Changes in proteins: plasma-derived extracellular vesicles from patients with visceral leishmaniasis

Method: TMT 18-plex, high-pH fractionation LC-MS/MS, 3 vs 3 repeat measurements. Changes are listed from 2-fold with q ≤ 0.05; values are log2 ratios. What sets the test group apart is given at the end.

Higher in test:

| Gene | Accession | Log2 fold change | q |
| --- | --- | --- | --- |
| CD9 | P21926 | +2.1 | 1e-07 |
| GP1BB | P13224 | +2.0 | 3e-06 |
| ITGB3 | P05106 | +1.9 | 1e-07 |
| BPIFB1 | Q8TDL5 | +1.9 | 6e-08 |
| CAVIN2 | O95810 | +1.9 | 8e-06 |
| SLC4A1 | P02730 | +1.8 | 2e-07 |
| APCS | P02743 | +1.7 | 5e-07 |
| ANXA11 | P50995 | +1.6 | 0.009 |
| ITGA2B | P08514 | +1.6 | 9e-08 |
| ANXA3 | P12429 | +1.6 | 0.0002 |
| ROCK1 | Q13464 | +1.5 | 9e-05 |
| MYH9 | P35579 | +1.4 | 6e-08 |
| OLFM4 | Q6UX06 | +1.3 | 1e-05 |
| ACTN1/ACTN4 | P12814 | +1.3 | 8e-08 |
| HEG1 | Q9ULI3 | +1.2 | 0.0003 |
| ILK | Q13418 | +1.2 | 1e-06 |
| RBP4 | P02753 | +1.2 | 9e-06 |
| ROCK2 | O75116 | +1.2 | 0.0004 |
| ITGA6 | P23229 | +1.2 | 7e-06 |
| RAC1/RAC2 | P63000 | +1.2 | 5e-05 |
| APOM | O95445 | +1.2 | 3e-06 |
| YWHAZ | P63104 | +1.1 | 9e-07 |
| CORO1C | Q9ULV4 | +1.1 | 0.0001 |
| RAP1B/RAP1BL/RAP1A | P61224 | +1.1 | 3e-06 |
| ITGB1 | P05556 | +1.1 | 1e-06 |
| FHL1 | Q13642 | +1.1 | 0.0001 |
| ANXA7 | P20073 | +1.1 | 1e-05 |
| TTR | P02766 | +1.1 | 5e-07 |
| EHD3 | Q9NZN3 | +1.1 | 0.0006 |
| FLNA | P21333 | +1.0 | 3e-07 |
| CD36 | P16671 | +1.0 | 0.0004 |

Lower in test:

| Gene name | Protein id | Log2 fold change | q |
| --- | --- | --- | --- |
| SAA2 | P0DJI9 | -3.6 | 2e-08 |
| CRP | P02741 | -3.4 | 2e-08 |
| HBB | P68871 | -2.8 | 1e-08 |
| WARS1 | P23381 | -2.7 | 1e-07 |
| SERPINA1 | P01009 | -2.5 | 3e-07 |
| APOE | P02649 | -2.3 | 1e-08 |
| SAA1 | P0DJI8 | -2.3 | 1e-07 |
| HBA1 | P69905 | -2.3 | 9e-06 |
| NT5E | P21589 | -1.9 | 0.001 |
| SERPINA3 | P01011 | -1.8 | 2e-08 |
| ANPEP | P15144 | -1.7 | 2e-08 |
| LRG1 | P02750 | -1.7 | 4e-06 |
| ITIH3 | Q06033 | -1.6 | 2e-08 |
| PLTP | P55058 | -1.5 | 8e-05 |
| LCP1 | P13796 | -1.3 | 1e-06 |
| HSP90AB1 | P08238 | -1.3 | 1e-06 |
| MME | P08473 | -1.3 | 0.0001 |
| LBP | P18428 | -1.3 | 7e-07 |
| ALPL | P05186 | -1.3 | 0.01 |
| HBD | P02042 | -1.2 | 5e-07 |
| GGT3P/GGT2P/GGT1 | A6NGU5 | -1.2 | 0.001 |
| PRG4 | Q92954 | -1.2 | 2e-06 |
| VCAM1 | P19320 | -1.2 | 0.0006 |
| IGHV1-69/IGHV1-3/IGHV1-69D/… | P01742 | -1.2 | 2e-06 |
| APOF | Q13790 | -1.1 | 0.003 |
| ORM1 | P02763 | -1.1 | 0.0002 |
| MAN1A1 | P33908 | -1.1 | 0.0006 |
| CP | P00450 | -1.1 | 5e-07 |
| UGP2 | Q16851 | -1.0 | 4e-05 |
| PIGR | P01833 | -1.0 | 3e-06 |
| HABP2 | Q14520 | -1.0 | 9e-07 |

What differed: 3 months after liposomal amphotericin B treatment vs active disease before treatment. This comparison uses extracellular vesicles from pooled plasma of patients with untreated visceral leishmaniasis caused by Leishmania infantum. They are compared with vesicles from a separate group of patients 3 months after completing liposomal amphotericin B, the standard antileishmanial therapy. Vesicles were isolated by size-exclusion chromatography and ultracentrifugation before isobaric-tag mass spectrometry.

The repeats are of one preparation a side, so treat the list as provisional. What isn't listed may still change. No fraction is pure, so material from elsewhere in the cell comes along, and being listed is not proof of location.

Serum amyloid A-2 and C-reactive protein show the largest falls, alongside other acute-phase proteins and lipopolysaccharide-binding protein, in line with resolution of infection. Proteins typical of platelets and their cytoskeleton are higher, including glycoprotein Ib beta, integrins alpha-IIb, beta-3 and beta-1, myosin-9, CD9 and Rho kinases. Because each side is a single pool of different patients, individual variation and pre-analytical handling may contribute.